Proteome of human vastus lateralis muscle from sedentary adults with overweight or obesity at rest (1 to 383 of 1916)

Needle biopsies were taken from the vastus lateralis (thigh) muscle of sedentary women and men with overweight or obesity, at rest before an 8-week supervised endurance training programme. These resting biopsies were collected about an hour after an oral glucose tolerance test. Human vastus lateralis contains a mix of slow oxidative (type 1) and fast (type 2A and 2X) fibres.

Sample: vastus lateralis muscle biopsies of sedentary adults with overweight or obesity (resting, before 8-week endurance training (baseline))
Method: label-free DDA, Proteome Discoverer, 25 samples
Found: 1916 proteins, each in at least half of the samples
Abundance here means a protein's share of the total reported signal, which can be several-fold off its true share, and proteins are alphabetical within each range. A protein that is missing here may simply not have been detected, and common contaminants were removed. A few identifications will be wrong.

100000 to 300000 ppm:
gene_name,description
TTN,Titin

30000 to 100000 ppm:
gene_name,name
CKM,Creatine kinase M-type
HBA1,Hemoglobin subunit alpha
MYH2,Myosin-2
MYH7,Myosin-7

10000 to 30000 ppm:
gene,protein_name
ACTN2,Alpha-actinin-2
ALB,Albumin
ALDOA,Fructose-bisphosphate aldolase A
CA3,Carbonic anhydrase 3
ENO3,Beta-enolase
FHL1,Four and a half LIM domains protein 1
FLNC,Filamin-C
GAPDH,Glyceraldehyde-3-phosphate dehydrogenase
HBB,Hemoglobin subunit beta
MB,Myoglobin
MYBPC1,"Myosin-binding protein C, slow-type"
MYH1,Myosin-1
MYL1,"Myosin light chain 1/3, skeletal muscle isoform"
MYL11,Myosin regulatory light chain 11
MYL2,"Myosin regulatory light chain 2, ventricular/cardiac muscle isoform"
MYL3,Myosin light chain 3
NEB,Nebulin
PYGM,"Glycogen phosphorylase, muscle form"

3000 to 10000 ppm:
gene_name,name
ACTA1,"Actin, alpha skeletal muscle"
ALDH9A1,4-trimethylaminobutyraldehyde dehydrogenase
ATP2A1,Sarcoplasmic/endoplasmic reticulum calcium ATPase 1
ATP5F1A,"ATP synthase F(1) complex subunit alpha, mitochondrial"
ATP5F1B,"ATP synthase F(1) complex subunit beta, mitochondrial"
CASQ1,Calsequestrin-1
DES,Desmin
ECH1,"Delta(3,5)-Delta(2,4)-dienoyl-CoA isomerase, mitochondrial"
ENO2,Gamma-enolase
FABP3,"Fatty acid-binding protein, heart"
GPI,Glucose-6-phosphate isomerase
HSPB1,Heat shock protein beta-1
LDB3,LIM domain-binding protein 3
LDHA,L-lactate dehydrogenase A chain
MYH4,Myosin-4
MYOM1,Myomesin-1
MYOM2,Myomesin-2
PGK1,Phosphoglycerate kinase 1
PKM,Pyruvate kinase PKM
PLEC,Plectin
TF,Serotransferrin
TNNC1,"Troponin C, slow skeletal and cardiac muscles"
TNNC2,"Troponin C, skeletal muscle"
TNNI1,"Troponin I, slow skeletal muscle"
TNNI2,"Troponin I, fast skeletal muscle"
TNNT1,"Troponin T, slow skeletal muscle"
TNNT3,"Troponin T, fast skeletal muscle"
TPI1,Triosephosphate isomerase
TPM1,Tropomyosin alpha-1 chain
TPM2,Tropomyosin beta chain
TPM3,Tropomyosin alpha-3 chain

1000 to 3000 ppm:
gene_name,protein_name
ACADVL,"Very long-chain specific acyl-CoA dehydrogenase, mitochondrial"
ACO2,"Aconitate hydratase, mitochondrial"
ACTBL2,Beta-actin-like protein 2
ACTN3,Alpha-actinin-3
ACTN4,Alpha-actinin-4
AGL,Glycogen debranching enzyme
AK1,Adenylate kinase isoenzyme 1
APOA1,Apolipoprotein A-I
ATP2A2,Sarcoplasmic/endoplasmic reticulum calcium ATPase 2
BLVRB,Flavin reductase (NADPH)
CA1,Carbonic anhydrase 1
CCT8,T-complex protein 1 subunit theta
CKMT2,"Creatine kinase S-type, mitochondrial"
CRYAB,Alpha-crystallin B chain
DLD,"Dihydrolipoyl dehydrogenase, mitochondrial"
DLST,"Dihydrolipoyllysine-residue succinyltransferase component of 2-oxoglutarate dehydrogenase complex, mitochondrial"
DMD,Dystrophin
ECHS1,"Enoyl-CoA hydratase, mitochondrial"
ENO1,Alpha-enolase
GOT1,"Aspartate aminotransferase, cytoplasmic"
GOT2,"Aspartate aminotransferase, mitochondrial"
HADHA,"Trifunctional enzyme subunit alpha, mitochondrial"
HBD,Hemoglobin subunit delta
HSPA1B,Heat shock 70 kDa protein 1B
HSPA8,Heat shock cognate 71 kDa protein
HSPB6,Heat shock protein beta-6
IDH2,"Isocitrate dehydrogenase [NADP], mitochondrial"
IMMT,MICOS complex subunit MIC60
KLHL41,Kelch-like protein 41
LGALS1,Galectin-1
LMNA,Prelamin-A/C
MDH1,"Malate dehydrogenase, cytoplasmic"
MDH2,"Malate dehydrogenase, mitochondrial"
MYBPC2,"Myosin-binding protein C, fast-type"
MYH3,Myosin-3
MYH6,Myosin-6
MYOM3,Myomesin-3
MYOT,Myotilin
MYOZ1,Myozenin-1
MYOZ2,Myozenin-2
OBSCN,Obscurin
P0DOX5,Immunoglobulin gamma-1 heavy chain
PDLIM3,PDZ and LIM domain protein 3
PDLIM5,PDZ and LIM domain protein 5
PEBP1,Phosphatidylethanolamine-binding protein 1
PFKM,"ATP-dependent 6-phosphofructokinase, muscle type"
PGAM2,Phosphoglycerate mutase 2
PGM1,Phosphoglucomutase-1
PLIN4,Perilipin-4
PRDX2,Peroxiredoxin-2
PRDX6,Peroxiredoxin-6
PYGB,"Glycogen phosphorylase, brain form"
RYR1,Ryanodine receptor 1
SLC25A4,ADP/ATP translocase 1
SPTBN1,"Spectrin beta chain, non-erythrocytic 1"
TCP1,T-complex protein 1 subunit alpha
UQCRC1,"Cytochrome b-c1 complex subunit 1, mitochondrial"
VDAC1,Non-selective voltage-gated ion channel VDAC1
VIM,Vimentin

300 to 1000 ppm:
gene,description
A2M,Alpha-2-macroglobulin
ACAA2,"3-ketoacyl-CoA thiolase, mitochondrial"
ACAT1,"Acetyl-CoA acetyltransferase, mitochondrial"
ACSL1,Long-chain-fatty-acid--CoA ligase 1
ADSS1,Adenylosuccinate synthetase isozyme 1
AHNAK,Neuroblast differentiation-associated protein AHNAK
AKR1B1,Aldo-keto reductase family 1 member B1
ALDH1A1,Aldehyde dehydrogenase 1A1
ALDOC,Fructose-bisphosphate aldolase C
AMPD1,AMP deaminase 1
ANKRD2,Ankyrin repeat domain-containing protein 2
ANXA6,Annexin A6
APOB,Apolipoprotein B-100
APOBEC2,C->U-editing enzyme APOBEC-2
ATP5PB,"ATP synthase peripheral stalk subunit b, mitochondrial"
ATP5PD,"ATP synthase peripheral stalk subunit d, mitochondrial"
ATP5PO,"ATP synthase peripheral stalk subunit OSCP, mitochondrial"
BAG3,BAG family molecular chaperone regulator 3
BCO2,"Carotenoid-cleaving dioxygenase, mitochondrial"
BIN1,Myc box-dependent-interacting protein 1
C3,Complement C3
C4BPA,C4b-binding protein alpha chain
CA2,Carbonic anhydrase 2
CACNA2D1,Voltage-dependent calcium channel subunit alpha-2/delta-1
CAMK2A,Calcium/calmodulin-dependent protein kinase type II subunit alpha
CAPN1,Calpain-1 catalytic subunit
CASQ2,Calsequestrin-2
CAT,Catalase
CFL2,Cofilin-2
CMBL,Carboxymethylenebutenolidase homolog
COL6A1,Collagen alpha-1(VI) chain
COL6A3,Collagen alpha-3(VI) chain
COX4I1,"Cytochrome c oxidase subunit 4 isoform 1, mitochondrial"
COX5A,"Cytochrome c oxidase subunit 5A, mitochondrial"
COX5B,"Cytochrome c oxidase subunit 5B, mitochondrial"
COX6B1,Cytochrome c oxidase subunit 6B1
CS,"Citrate synthase, mitochondrial"
CSRP3,Cysteine and glycine-rich protein 3
CYB5R1,NADH-cytochrome b5 reductase 1
CYCS,Cytochrome c
DCN,Decorin
DDB1,DNA damage-binding protein 1
DEFA1,Neutrophil defensin 1
DLAT,"Dihydrolipoyllysine-residue acetyltransferase component of pyruvate dehydrogenase complex, mitochondrial"
DNM1L,Dynamin-1-like protein
EEF2,Elongation factor 2
ENOPH1,Enolase-phosphatase E1
FBN1,Fibrillin-1
FBP2,"Fructose-1,6-bisphosphatase isozyme 2"
FGA,Fibrinogen alpha chain
FGB,Fibrinogen beta chain
FGG,Fibrinogen gamma chain
FH,"Fumarate hydratase, mitochondrial"
FHL3,Four and a half LIM domains protein 3
FLNA,Filamin-A
GATD3B,"Glutamine amidotransferase-like class 1 domain-containing protein 3B, mitochondrial"
GC,Vitamin D-binding protein
GPD1,"Glycerol-3-phosphate dehydrogenase [NAD(+)], cytoplasmic"
GSTZ1,Maleylacetoacetate isomerase
HADH,"Hydroxyacyl-coenzyme A dehydrogenase, mitochondrial"
HADHB,"Trifunctional enzyme subunit beta, mitochondrial"
HIBADH,"3-hydroxyisobutyrate dehydrogenase, mitochondrial"
HSPB7,Heat shock protein beta-7
HSPD1,"60 kDa heat shock protein, mitochondrial"
HSPG2,Basement membrane-specific heparan sulfate proteoglycan core protein
IARS2,"Isoleucine--tRNA ligase, mitochondrial"
LAMA2,Laminin subunit alpha-2
LAMB2,Laminin subunit beta-2
LDHB,L-lactate dehydrogenase B chain
LMCD1,LIM and cysteine-rich domains protein 1
MT-CO2,Cytochrome c oxidase subunit 2
MYH13,Myosin-13
MYH14,Myosin-14
MYL4,Myosin light chain 4
MYL6B,Myosin light chain 6B
NDUFA12,NADH dehydrogenase [ubiquinone] 1 alpha subcomplex subunit 12
NDUFS1,"NADH-ubiquinone oxidoreductase 75 kDa subunit, mitochondrial"
NDUFS2,"NADH dehydrogenase [ubiquinone] iron-sulfur protein 2, mitochondrial"
NDUFV1,"NADH dehydrogenase [ubiquinone] flavoprotein 1, mitochondrial"
NIPSNAP2,Protein NipSnap homolog 2
NNT,"NAD(P) transhydrogenase, mitochondrial"
NPEPPS,Puromycin-sensitive aminopeptidase
OGDH,2-oxoglutarate dehydrogenase complex component E1
PACSIN3,Protein kinase C and casein kinase substrate in neurons protein 3
PADI2,Protein-arginine deiminase type-2
PARK7,Parkinson disease protein 7
PCMT1,Protein-L-isoaspartate(D-aspartate) O-methyltransferase
PDHA1,"Pyruvate dehydrogenase E1 component subunit alpha, somatic form, mitochondrial"
PDHB,"Pyruvate dehydrogenase E1 component subunit beta, mitochondrial"
POTEF,POTE ankyrin domain family member F
PRDX1,Peroxiredoxin-1
PRDX3,"Thioredoxin-dependent peroxide reductase, mitochondrial"
RPN1,Dolichyl-diphosphooligosaccharide--protein glycosyltransferase subunit 1
RPS27A,Ubiquitin-ribosomal protein eS31 fusion protein
RPS3A,Small ribosomal subunit protein eS1
S100A1,Protein S100-A1
SAMM50,Sorting and assembly machinery component 50 homolog
SDHA,"Succinate dehydrogenase [ubiquinone] flavoprotein subunit, mitochondrial"
SELENBP1,Methanethiol oxidase
SERPINA1,Alpha-1-antitrypsin
SERPINA3,Alpha-1-antichymotrypsin
SLC25A12,"Electrogenic aspartate/glutamate antiporter SLC25A12, mitochondrial"
SLC25A3,Solute carrier family 25 member 3
SLC4A1,Band 3 anion transport protein
SMYD1,Histone-lysine N-methyltransferase SMYD1
SOD1,Superoxide dismutase [Cu-Zn]
SOD2,"Superoxide dismutase [Mn], mitochondrial"
SPTB,"Spectrin beta chain, erythrocytic"
SRL,Sarcalumenin
SUCLA2,"Succinate--CoA ligase [ADP-forming] subunit beta, mitochondrial"
SYNM,Synemin
SYNPO2,Synaptopodin-2
TMOD4,Tropomodulin-4
TRIM72,Tripartite motif-containing protein 72
TRIP10,Cdc42-interacting protein 4
TUFM,"Elongation factor Tu, mitochondrial"
UBA1,Ubiquitin-like modifier-activating enzyme 1
UGP2,UTP--glucose-1-phosphate uridylyltransferase
UQCRC2,"Cytochrome b-c1 complex subunit 2, mitochondrial"
USP14,Ubiquitin carboxyl-terminal hydrolase 14
VCL,Vinculin
VCP,Transitional endoplasmic reticulum ATPase
VDAC2,Non-selective voltage-gated ion channel VDAC2
VDAC3,Non-selective voltage-gated ion channel VDAC3
WDR1,WD repeat-containing protein 1
YWHAE,14-3-3 protein epsilon
YWHAG,14-3-3 protein gamma

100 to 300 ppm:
gene,name
AAMDC,Mth938 domain-containing protein
ACADM,"Medium-chain specific acyl-CoA dehydrogenase, mitochondrial"
ACADS,"Short-chain specific acyl-CoA dehydrogenase, mitochondrial"
AIFM1,"Apoptosis-inducing factor 1, mitochondrial"
AK3,"GTP:AMP phosphotransferase AK3, mitochondrial"
ALDH1L1,Cytosolic 10-formyltetrahydrofolate dehydrogenase
ALDH2,"Aldehyde dehydrogenase, mitochondrial"
ALDH4A1,"Delta-1-pyrroline-5-carboxylate dehydrogenase, mitochondrial"
ANXA2,Annexin A2
ANXA5,Annexin A5
APOA2,Apolipoprotein A-II
APOC3,Apolipoprotein C-III
ARL6IP5,PRA1 family protein 3
ART3,Ecto-ADP-ribosyltransferase 3
ATP1A2,Sodium/potassium-transporting ATPase subunit alpha-2
ATP5F1C,"ATP synthase F(1) complex subunit gamma, mitochondrial"
ATP5F1D,"ATP synthase F(1) complex subunit delta, mitochondrial"
CACNA1S,Voltage-dependent L-type calcium channel subunit alpha-1S
CALM3,Calmodulin-3
CAND2,Cullin-associated NEDD8-dissociated protein 2
CAP2,Adenylyl cyclase-associated protein 2
CAPN3,Calpain-3
CAPZA2,F-actin-capping protein subunit alpha-2
CAPZB,F-actin-capping protein subunit beta
CHCHD3,MICOS complex subunit MIC19
CKB,Creatine kinase B-type
COL1A1,Collagen alpha-1(I) chain
COL6A2,Collagen alpha-2(VI) chain
COQ8A,"Atypical kinase COQ8A, mitochondrial"
COQ9,"Ubiquinone biosynthesis protein COQ9, mitochondrial"
COX6C,Cytochrome c oxidase subunit 6C
COX7A1,"Cytochrome c oxidase subunit 7A1, mitochondrial"
CRAT,Carnitine O-acetyltransferase
CSE1L,Exportin-2
CYB5R3,NADH-cytochrome b5 reductase 3
CYC1,"Cytochrome c1, heme protein, mitochondrial"
DBI,Acyl-CoA-binding protein
DDX19A,ATP-dependent RNA helicase DDX19A
DDX3X,ATP-dependent RNA helicase DDX3X
DECR1,"2,4-dienoyl-CoA reductase [(3E)-enoyl-CoA-producing], mitochondrial"
DPYSL3,Dihydropyrimidinase-related protein 3
DYNC1H1,Cytoplasmic dynein 1 heavy chain 1
DYSF,Dysferlin
ECI1,"Enoyl-CoA delta isomerase 1, mitochondrial"
EEF1A2,Elongation factor 1-alpha 2
EEF1D,Elongation factor 1-delta
EIF5A,Eukaryotic translation initiation factor 5A-1
ESD,S-formylglutathione hydrolase
ETFA,"Electron transfer flavoprotein subunit alpha, mitochondrial"
ETFB,Electron transfer flavoprotein subunit beta
ETFDH,"Electron transfer flavoprotein-ubiquinone oxidoreductase, mitochondrial"
FKBP3,Peptidyl-prolyl cis-trans isomerase FKBP3
GDI2,Rab GDP dissociation inhibitor beta
GLO1,Lactoylglutathione lyase
GPD1L,Glycerol-3-phosphate dehydrogenase 1-like protein
GSN,Gelsolin
GSTM2,Glutathione S-transferase Mu 2
GSTO1,Glutathione S-transferase omega-1
GSTP1,Glutathione S-transferase P
GYG1,Glycogenin-1
GYS1,"Glycogen [starch] synthase, muscle"
H4C1,Histone H4
HAGH,"Hydroxyacylglutathione hydrolase, mitochondrial"
HINT1,Adenosine 5'-monophosphoramidase HINT1
HINT2,Adenosine 5'-monophosphoramidase HINT2
HP,Haptoglobin
HPX,Hemopexin
HRC,Sarcoplasmic reticulum histidine-rich calcium-binding protein
HSP90AA1,Heat shock protein HSP 90-alpha
HSP90AB1,Heat shock protein HSP 90-beta
HSPA2,Heat shock-related 70 kDa protein 2
HSPA5,Endoplasmic reticulum chaperone BiP
HSPA9,"Stress-70 protein, mitochondrial"
INA,Alpha-internexin
KLHL40,Kelch-like protein 40
LACTB,"Serine beta-lactamase-like protein LACTB, mitochondrial"
LAMA4,Laminin subunit alpha-4
LAMC1,Laminin subunit gamma-1
LRPPRC,"Leucine-rich PPR motif-containing protein, mitochondrial"
LUM,Lumican
MACROD1,ADP-ribose glycohydrolase MACROD1
MYH8,Myosin-8
MYH9,Myosin-9
MYPN,Myopalladin
NACA,"Nascent polypeptide-associated complex subunit alpha, muscle-specific form"
NDRG2,Protein NDRG2
NDUFA10,"NADH dehydrogenase [ubiquinone] 1 alpha subcomplex subunit 10, mitochondrial"
NDUFA4,Cytochrome c oxidase subunit NDUFA4
NDUFB10,NADH dehydrogenase [ubiquinone] 1 beta subcomplex subunit 10
NDUFS3,"NADH dehydrogenase [ubiquinone] iron-sulfur protein 3, mitochondrial"
NDUFS7,"NADH dehydrogenase [ubiquinone] iron-sulfur protein 7, mitochondrial"
NDUFV2,"NADH dehydrogenase [ubiquinone] flavoprotein 2, mitochondrial"
NID2,Nidogen-2
NRAP,Nebulin-related-anchoring protein
OGN,Mimecan
ORM1,Alpha-1-acid glycoprotein 1
P4HB,Protein disulfide-isomerase
PDCD6IP,Programmed cell death 6-interacting protein
PDHX,"Pyruvate dehydrogenase protein X component, mitochondrial"
PDLIM1,PDZ and LIM domain protein 1
PFN1,Profilin-1
PHB1,Prohibitin 1
PHB2,Prohibitin-2
PHKB,Phosphorylase b kinase regulatory subunit beta
PHPT1,14 kDa phosphohistidine phosphatase
PPBP,Platelet basic protein
PPIA,Peptidyl-prolyl cis-trans isomerase A
PPP2R1A,Serine/threonine-protein phosphatase 2A 65 kDa regulatory subunit A alpha isoform
PPP3R1,Calcineurin subunit B type 1
PRDX5,"Peroxiredoxin-5, mitochondrial"
PREP,Prolyl endopeptidase
PRKACA,cAMP-dependent protein kinase catalytic subunit alpha
PRKAR2A,cAMP-dependent protein kinase type II-alpha regulatory subunit
PSMC3,26S proteasome regulatory subunit 6A
PSMD1,26S proteasome non-ATPase regulatory subunit 1
RAB7A,Ras-related protein Rab-7a
RAN,GTP-binding nuclear protein Ran
RNH1,Ribonuclease inhibitor
RPL6,Large ribosomal subunit protein eL6
RTN4,Reticulon-4
SDHB,"Succinate dehydrogenase [ubiquinone] iron-sulfur subunit, mitochondrial"
SH3BGR,SH3 domain-binding glutamic acid-rich protein
SLC25A11,Mitochondrial 2-oxoglutarate/malate carrier protein
SLC25A20,Mitochondrial carnitine/acylcarnitine carrier protein
SNTA1,Alpha-1-syntrophin
SPTA1,"Spectrin alpha chain, erythrocytic 1"
SPTAN1,"Spectrin alpha chain, non-erythrocytic 1"
STIM1,Stromal interaction molecule 1
STIP1,Stress-induced-phosphoprotein 1
SUCLG1,"Succinate--CoA ligase [ADP/GDP-forming] subunit alpha, mitochondrial"
SYNPO2L,Synaptopodin 2-like protein
TCAP,Telethonin
TLN2,Talin-2
TPSAB1,Tryptase alpha/beta-1
TPT1,Translationally-controlled tumor protein
TTR,Transthyretin
TUBA4A,Tubulin alpha-4A chain
UBE2N,Ubiquitin-conjugating enzyme E2 N
UNC45B,Protein unc-45 homolog B
UQCRB,Cytochrome b-c1 complex subunit 7
UQCRH,"Cytochrome b-c1 complex subunit 6, mitochondrial"
USP5,Ubiquitin carboxyl-terminal hydrolase 5
XIRP1,Xin actin-binding repeat-containing protein 1

The list is dominated by sarcomeric proteins such as titin, myosins, nebulin and alpha-actinin-2, together with creatine kinase and glycolytic enzymes like GAPDH, aldolase A and beta-enolase. Both slow isoforms (MYH7, TNNT1, TNNI1) and fast isoforms (MYH2, MYH1, TNNT3, TNNI2) rank high, reflecting the mixed fibre-type composition of this muscle. Haemoglobin and albumin come from blood retained in the biopsy.